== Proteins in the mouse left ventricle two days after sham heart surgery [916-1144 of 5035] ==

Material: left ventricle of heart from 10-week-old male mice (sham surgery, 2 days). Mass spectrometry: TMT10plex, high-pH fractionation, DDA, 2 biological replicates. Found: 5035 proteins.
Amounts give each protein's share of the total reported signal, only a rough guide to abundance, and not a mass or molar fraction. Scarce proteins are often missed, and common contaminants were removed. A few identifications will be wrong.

NHL repeat-containing protein 2 (Nhlrc2) [Q8BZW8]: 0.025%; Small ribosomal subunit protein uS17 (Rps11) [P62281]: 0.025%; Carbonic anhydrase 2 (Ca2) [P00920]: 0.025%; V-type proton ATPase subunit E 1 (Atp6v1e1) [P50518]: 0.025%; Guanine nucleotide-binding protein G(i) subunit alpha-2 (Gnai2) [P08752]: 0.025%; Serine/threonine-protein kinase TNNI3K (Tnni3k) [Q5GIG6]: 0.025%; serine (or cysteine) peptidase inhibitor, (ENSMUSP00000073695.5): 0.025%; Dual E2 ubiquitin-conjugating enzyme/E3 ubiquitin-protein ligase BIRC6 (Birc6) [O88738]: 0.025%; Glutathione S-transferase Mu 5 (Gstm5) [P48774]: 0.025%; Deoxynucleoside triphosphate triphosphohydrolase SAMHD1 (Samhd1) [Q60710]: 0.025%; Triadin (Trdn) [E9Q9K5]: 0.025%; Serine/threonine-protein phosphatase 2A activator (Ptpa) [P58389]: 0.025%; Small ribosomal subunit protein uS13 (Rps18) [P62270]: 0.025%; Holocytochrome c-type synthase (Hccs) [P53702]: 0.025%; NLR family member X1 (Nlrx1) [Q3TL44]: 0.025%; coenzyme Q10A (ENSMUSP00000036213.5): 0.025%; Transcription factor A, mitochondrial (Tfam) [P40630]: 0.025%; poly (ADP-ribose) polymerase family, member 1 (ENSMUSP00000027777.6): 0.024%; Serine/threonine-protein phosphatase 5 (Ppp5c) [Q60676]: 0.024%; Structural maintenance of chromosomes protein 3 (Smc3) [Q9CW03]: 0.024%; Myosin light polypeptide 6 (Myl6) [Q60605]: 0.024%; Persulfide dioxygenase ETHE1, mitochondrial (Ethe1) [Q9DCM0]: 0.024%; Src substrate cortactin (Cttn) [Q60598]: 0.024%.
Periostin (Postn) [Q62009]: 0.024%; 1-phosphatidylinositol 4,5-bisphosphate phosphodiesterase gamma-1 (Plcg1) [Q62077]: 0.024%; NSFL1 cofactor p47 (Nsfl1c) [Q9CZ44]: 0.024%; threonine aldolase 1 (ENSMUSP00000033230.7): 0.024%; Phospholamban (Pln) [P61014]: 0.024%; MKL/myocardin-like 2 (ENSMUSP00000009713.7): 0.024%; ATP-dependent zinc metalloprotease YME1L1 (Yme1l1) [O88967]: 0.024%; Proteasome activator complex subunit 4 (Psme4) [Q5SSW2]: 0.024%; Sec24 related gene family, member C (S. cerevis (ENSMUSP00000045955.8): 0.024%; Constitutive coactivator of PPAR-gamma-like protein 1 (FAM120A) [Q6A0A9]: 0.024%; DCC-interacting protein 13-alpha (Appl1) [Q8K3H0]: 0.024%; FH1/FH2 domain-containing protein 3 (Fhod3) [Q76LL6]: 0.024%; Ubiquitin carboxyl-terminal hydrolase 47 (Usp47) [Q8BY87]: 0.024%; COP9 signalosome complex subunit 2 (Cops2) [P61202]: 0.024%; Decorin (Dcn) [P28654]: 0.024%; leucine rich repeat containing 57 (ENSMUSP00000099554.1): 0.024%; Transcriptional activator protein Pur-alpha (Pura) [P42669]: 0.024%; Activator of 90 kDa heat shock protein ATPase homolog 1 (Ahsa1) [Q8BK64]: 0.024%; Heterogeneous nuclear ribonucleoprotein F (Hnrnpf) [Q9Z2X1]: 0.024%; Mitochondrial import inner membrane translocase subunit TIM50 (Timm50) [Q9D880]: 0.024%; Large ribosomal subunit protein uL3m (Mrpl3) [Q99N95]: 0.024%; Sarcolemmal membrane-associated protein (Slmap) [Q3URD3]: 0.024%; Polyadenylate-binding protein 1 (Pabpc1) [P29341]: 0.024%.
DnaJ heat shock protein family (Hsp40) mem (ENSMUSP00000035170.6): 0.024%; Myosin-10 (Myh10) [Q61879]: 0.024%; Phosphatidylinositol transfer protein alpha isoform (Pitpna) [P53810]: 0.024%; sn-1-specific diacylglycerol lipase ABHD11 (Abhd11) [Q8K4F5]: 0.024%; Phosphopentomutase (Pgm2) [Q7TSV4]: 0.024%; Isochorismatase domain-containing protein 1 (Isoc1) [Q91V64]: 0.024%; Nck-associated protein 1 (Nckap1) [P28660]: 0.024%; Laminin subunit alpha-4 (Lama4) [P97927]: 0.024%; Haptoglobin (Hp) [Q61646]: 0.023%; Popeye domain-containing protein 1 (Popdc1) [Q9ES83]: 0.023%; G protein pathway suppressor 1 (ENSMUSP00000112007.1): 0.023%; Transmembrane protein 65 (Tmem65) [Q4VAE3]: 0.023%; Sec23 interacting protein (ENSMUSP00000035610.8): 0.023%; Heterochromatin protein 1-binding protein 3 (Hp1bp3) [Q3TEA8]: 0.023%; Filamin-A-interacting protein 1 (Filip1) [Q9CS72]: 0.023%; thioredoxin reductase 2 (ENSMUSP00000111269.2): 0.023%; Adiponectin (Adipoq) [Q60994]: 0.023%; High mobility group protein B3 (Hmgb3) [O54879]: 0.023%; Aminopeptidase B (Rnpep) [Q8VCT3]: 0.023%; E3 ubiquitin-protein ligase TRIP12 (Trip12) [G5E870]: 0.023%; Septin-9 (Septin9) [Q80UG5]: 0.023%; Nicotinamide/nicotinic acid mononucleotide adenylyltransferase 3 (Nmnat3) [Q99JR6]: 0.023%; Serine/threonine-protein phosphatase 2A 55 kDa regulatory subunit B alpha isoform (Ppp2r2a) [Q6P1F6]: 0.023%.
Vesicle-trafficking protein SEC22b (Sec22b) [O08547]: 0.023%; signal transducer and activator of transcriptio (ENSMUSP00000066743.7): 0.023%; Alpha-centractin (Actr1a) [P61164]: 0.023%; Epoxide hydrolase 1 (Ephx1) [Q9D379]: 0.023%; Oxaloacetate tautomerase Fahd2a, mitochondrial (Fahd2a) [Q3TC72]: 0.023%; histidine rich calcium binding protein (ENSMUSP00000082459.4): 0.023%; ER membrane protein complex subunit 1 (Emc1) [Q8C7X2]: 0.023%; Small ribosomal subunit protein uS5m (Mrps5) [Q99N87]: 0.023%; Large ribosomal subunit protein eL24 (Rpl24) [Q8BP67]: 0.023%; LIM domain only 7 (ENSMUSP00000097910.3): 0.023%; Leukocyte elastase inhibitor A (Serpinb1a) [Q9D154]: 0.023%; Valine--tRNA ligase, mitochondrial (Vars2) [Q3U2A8]: 0.023%; Large ribosomal subunit protein uL2 (Rpl8) [P62918]: 0.023%; Xaa-Pro dipeptidase (Pepd) [Q11136]: 0.023%; Proteasome subunit alpha type-6 (Psma6) [Q9QUM9]: 0.023%; DnaJ homolog subfamily C member 7 (Dnajc7) [Q9QYI3]: 0.023%; 5'-AMP-activated protein kinase subunit gamma-1 (Prkag1) [O54950]: 0.023%; Serpin H1 (Serpinh1) [P19324]: 0.023%; Proteasome subunit alpha type-4 (Psma4) [Q9R1P0]: 0.023%; Peroxisomal acyl-coenzyme A oxidase 3 (Acox3) [Q9EPL9]: 0.023%; FAS-associated factor 1 (Faf1) [P54731]: 0.023%; Nondiscriminating glutamyl-tRNA synthetase EARS2, mitochondrial (Ears2) [Q9CXJ1]: 0.023%; Extended synaptotagmin-1 (Esyt1) [Q3U7R1]: 0.023%.
Complement component C8 beta chain (C8b) [Q8BH35]: 0.022%; Glypican-1 (Gpc1) [Q9QZF2]: 0.022%; RAB18, member RAS oncogene family (ENSMUSP00000095285.5): 0.022%; Inositol polyphosphate 1-phosphatase (Inpp1) [P49442]: 0.022%; Coiled-coil domain-containing protein 93 (Ccdc93) [Q7TQK5]: 0.022%; Heterogeneous nuclear ribonucleoproteins C1/C2 (Hnrnpc) [Q9Z204]: 0.022%; calpastatin (ENSMUSP00000065275.4): 0.022%; E3 ubiquitin-protein ligase RNF123 (Rnf123) [Q5XPI3]: 0.022%; kinesin family member 13A (ENSMUSP00000055304.7): 0.022%; General transcription factor II-I (Gtf2i) [Q9ESZ8]: 0.022%; Large ribosomal subunit protein eL18 (Rpl18) [P35980]: 0.022%; Phosphorylase b kinase regulatory subunit beta (Phkb) [Q7TSH2]: 0.022%; carbohydrate kinase domain containing (ENSMUSP00000033901.4): 0.022%; Lupus La protein homolog (Ssb) [P32067]: 0.022%; Interleukin enhancer-binding factor 3 (Ilf3) [Q9Z1X4]: 0.022%; Growth factor receptor-bound protein 2 (Grb2) [Q60631]: 0.022%; Adipocyte plasma membrane-associated protein (Apmap) [Q9D7N9]: 0.022%; microtubule-associated protein, RP/EB family, (ENSMUSP00000118807.1): 0.022%; Thioredoxin reductase 1, cytoplasmic (Txnrd1) [Q9JMH6]: 0.022%; Neutral alpha-glucosidase AB (Ganab) [Q8BHN3]: 0.022%; Sorting nexin-6 (Snx6) [Q6P8X1]: 0.022%; aminoacylase 1 (ENSMUSP00000024031.6): 0.022%; ATP-dependent RNA helicase DHX15 (Dhx15) [O35286]: 0.022%.
Ethylmalonyl-CoA decarboxylase (Echdc1) [Q9D9V3]: 0.022%; Probable ATP-dependent RNA helicase DDX6 (Ddx6) [P54823]: 0.022%; S-adenosylmethionine synthase isoform type-2 (Mat2a) [Q3THS6]: 0.022%; Threonine synthase-like 1 (Thnsl1) [Q8BH55]: 0.022%; 26S proteasome non-ATPase regulatory subunit 8 (Psmd8) [Q9CX56]: 0.022%; Dolichyl-diphosphooligosaccharide--protein glycosyltransferase 48 kDa subunit (Ddost) [O54734]: 0.022%; Monoglyceride lipase (Mgll) [O35678]: 0.022%; Signal recognition particle receptor subunit alpha (Srpra) [Q9DBG7]: 0.022%; Heme oxygenase 2 (Hmox2) [O70252]: 0.022%; Phosphatidylinositol-3-phosphatase SAC1 (Sacm1l) [Q9EP69]: 0.022%; Outer mitochondrial transmembrane helix translocase (Atad1) [Q9D5T0]: 0.022%; Cullin-2 (Cul2) [Q9D4H8]: 0.022%; Translation initiation factor IF-2, mitochondrial (Mtif2) [Q91YJ5]: 0.022%; 26S proteasome non-ATPase regulatory subunit 5 (Psmd5) [Q8BJY1]: 0.022%; Glutamyl-tRNA(Gln) amidotransferase subunit A, mitochondrial (Qrsl1) [Q9CZN8]: 0.022%; TBC1 domain family, member 4 (ENSMUSP00000124909.1): 0.022%; Myb-binding protein 1A (Mybbp1a) [Q7TPV4]: 0.022%; Eukaryotic translation initiation factor 2 subunit 2 (Eif2s2) [Q99L45]: 0.022%; Protein SGT1 homolog (Sugt1) [Q9CX34]: 0.022%; Transforming growth factor-beta-induced protein ig-h3 (Tgfbi) [P82198]: 0.021%; UMP-CMP kinase 2, mitochondrial (Cmpk2) [Q3U5Q7]: 0.021%; DEAH (Asp-Glu-Ala-His) box polypeptide 9 (ENSMUSP00000038135.5): 0.021%; Proteasome subunit beta type-3 (Psmb3) [Q9R1P1]: 0.021%.
Serine hydroxymethyltransferase, cytosolic (Shmt1) [P50431]: 0.021%; actinin, alpha 1 (ENSMUSP00000127176.1): 0.021%; Structural maintenance of chromosomes protein 1A (Smc1a) [Q9CU62]: 0.021%; Malectin (Mlec) [Q6ZQI3]: 0.021%; 26S proteasome non-ATPase regulatory subunit 4 (Psmd4) [O35226]: 0.021%; Desmoglein-2 (Dsg2) [O55111]: 0.021%; Eukaryotic translation initiation factor 3 subunit I (Eif3i) [Q9QZD9]: 0.021%; Tumor susceptibility gene 101 protein (Tsg101) [Q61187]: 0.021%; PGC-1 and ERR-induced regulator in muscle protein 1 (Perm1) [Q149B8]: 0.021%; BAG family molecular chaperone regulator 2 (Bag2) [Q91YN9]: 0.021%; Delta(14)-sterol reductase LBR (Lbr) [Q3U9G9]: 0.021%; Protein transport protein Sec23A (Sec23a) [Q01405]: 0.021%; Echinoderm microtubule-associated protein-like 2 (Eml2) [Q7TNG5]: 0.021%; Lamin-B2 (Lmnb2) [P21619]: 0.021%; Toll-interacting protein (Tollip) [Q9QZ06]: 0.021%; Translationally-controlled tumor protein (Tpt1) [P63028]: 0.021%; obscurin, cytoskeletal calmodulin and titin-i (ENSMUSP00000049737.7): 0.021%; Ubiquitin carboxyl-terminal hydrolase isozyme L1 (Uchl1) [Q9R0P9]: 0.021%; Protein disulfide-isomerase TMX3 (Tmx3) [Q8BXZ1]: 0.021%; Dihydroxyacetone phosphate acyltransferase (Gnpat) [P98192]: 0.021%; tenascin XB (ENSMUSP00000084661.4): 0.021%; 3-ketoacyl-CoA thiolase A, peroxisomal (Acaa1a) [Q921H8]: 0.021%; Alpha-1-acid glycoprotein 1 (Orm1) [Q60590]: 0.021%.
Glutamine synthetase (Glul) [P15105]: 0.021%; Basal cell adhesion molecule (Bcam) [Q9R069]: 0.021%; Alanine aminotransferase 1 (Gpt) [Q8QZR5]: 0.021%; ATP-binding cassette sub-family D member 3 (Abcd3) [P55096]: 0.021%; Small ribosomal subunit protein eS24 (Rps24) [P62849]: 0.021%; LIM and senescent cell antigen-like domains 1 (ENSMUSP00000101108.1): 0.021%; Large ribosomal subunit protein uL11m (Mrpl11) [Q9CQF0]: 0.021%; Small ribosomal subunit protein mS29 (Dap3) [Q9ER88]: 0.021%; Band 3 anion transport protein (Slc4a1) [P04919]: 0.021%; NADH dehydrogenase [ubiquinone] 1 beta subcomplex subunit 3 (Ndufb3) [Q9CQZ6]: 0.02%; ATP-binding cassette sub-family F member 2 (Abcf2) [Q99LE6]: 0.02%; Proteasome subunit beta type-1 (Psmb1) [O09061]: 0.02%; Coiled-coil domain-containing protein 141 (Ccdc141) [E9Q8Q6]: 0.02%; Enoyl-CoA hydratase domain-containing protein 3, mitochondrial (Echdc3) [Q9D7J9]: 0.02%; Caveolin-1 (Cav1) [P49817]: 0.02%; Cytochrome c oxidase subunit 7C, mitochondrial (Cox7c) [P17665]: 0.02%; Mitochondrial coenzyme A transporter SLC25A42 (Slc25a42) [Q8R0Y8]: 0.02%; Small ribosomal subunit protein uS7 (Rps5) [P97461]: 0.02%; CDGSH iron-sulfur domain-containing protein 3, mitochondrial (Cisd3) [B1AR13]: 0.02%; transforming, acidic coiled-coil containing p (ENSMUSP00000081561.4): 0.02%; Arginine-hydroxylase NDUFAF5, mitochondrial (Ndufaf5) [A2APY7]: 0.02%; Ectonucleoside triphosphate diphosphohydrolase 1 (Entpd1) [P55772]: 0.02%; Serine/threonine-protein kinase PAK 2 (Pak2) [Q8CIN4]: 0.02%.
Chloride intracellular channel protein 1 (Clic1) [Q9Z1Q5]: 0.02%; DnaJ homolog subfamily C member 3 (Dnajc3) [Q91YW3]: 0.02%; Dehydrogenase/reductase SDR family member 11 (Dhrs11) [Q3U0B3]: 0.02%; UDP-N-acetylglucosamine--peptide N-acetylglucosaminyltransferase 110 kDa subunit (Ogt) [Q8CGY8]: 0.02%; Beta-centractin (Actr1b) [Q8R5C5]: 0.02%; Mitogen-activated protein kinase 14 (Mapk14) [P47811]: 0.02%; Adapter molecule crk (Crk) [Q64010]: 0.02%; MICOS complex subunit Mic10 (Micos10) [Q7TNS2]: 0.02%; Glycylpeptide N-tetradecanoyltransferase 1 (Nmt1) [O70310]: 0.02%; Alpha-protein kinase 3 (Alpk3) [Q924C5]: 0.02%; NADPH--cytochrome P450 reductase (Por) [P37040]: 0.02%; Histone H1.0 (H1-0) [P10922]: 0.02%; Elongation factor 1-beta (Eef1b) [O70251]: 0.02%; Mitochondrial import receptor subunit TOM34 (Tomm34) [Q9CYG7]: 0.02%; N-acyl-aromatic-L-amino acid amidohydrolase (carboxylate-forming) (Acy3) [Q91XE4]: 0.02%; protein phosphatase 2, regulatory subunit B', (ENSMUSP00000002839.8): 0.02%; RAB11 family interacting protein 5 (class I (ENSMUSP00000145402.1): 0.02%; Proteasome activator complex subunit 2 (Psme2) [P97372]: 0.02%; Queuosine 5'-phosphate N-glycosylase/hydrolase (QNG1) [G3X8U3]: 0.02%; Plasma kallikrein (Klkb1) [P26262]: 0.02%; Mitochondrial fission 1 protein (Fis1) [Q9CQ92]: 0.02%; RNA transcription, translation and transport factor protein (RTRAF) [Q9CQE8]: 0.02%; Endoplasmic reticulum resident protein 44 (Erp44) [Q9D1Q6]: 0.02%.
Twinfilin-2 (Twf2) [Q9Z0P5]: 0.02%; Phenylalanine--tRNA ligase alpha subunit (Farsa) [Q8C0C7]: 0.02%; Cytoplasmic dynein 1 intermediate chain 2 (Dync1i2) [O88487]: 0.02%; O-phosphoseryl-tRNA(Sec) selenium transferase (Sepsecs) [Q6P6M7]: 0.02%; Microtubule-associated protein 1S (Map1s) [Q8C052]: 0.02%; asparaginyl-tRNA synthetase (ENSMUSP00000025483.9): 0.02%; inositol (myo)-1(or 4)-monophosphatase 1 (ENSMUSP00000068174.8): 0.02%; golgi autoantigen, golgin subfamily a, 3 (ENSMUSP00000031477.8): 0.02%; FAD synthase (Flad1) [Q8R123]: 0.02%; Rho GTPase-activating protein 1 (Arhgap1) [Q5FWK3]: 0.02%; ATP synthase subunit s, mitochondrial (Dmac2l) [Q9CRA7]: 0.02%; Charged multivesicular body protein 2a (Chmp2a) [Q9DB34]: 0.02%; NADH dehydrogenase [ubiquinone] 1 beta subcomplex subunit 8, mitochondrial (Ndufb8) [Q9D6J5]: 0.02%; Splicing factor 3B subunit 3 (Sf3b3) [Q921M3]: 0.02%; phospholipase C, beta 4 (ENSMUSP00000038409.4): 0.02%; Rap1 GTPase-GDP dissociation stimulator 1 (Rap1gds1) [E9Q912]: 0.02%; TAR DNA-binding protein 43 (Tardbp) [Q921F2]: 0.02%; Alpha-2-macroglobulin receptor-associated protein (Lrpap1) [P55302]: 0.02%; Transport and Golgi organization 2 homolog (Tango2) [P54797]: 0.02%; Phosphorylase b kinase regulatory subunit alpha, skeletal muscle isoform (Phka1) [P18826]: 0.02%; myosin XVIIIb (ENSMUSP00000083810.4): 0.02%; Small ribosomal subunit protein mS26 (Mrps26) [Q80ZS3]: 0.019%.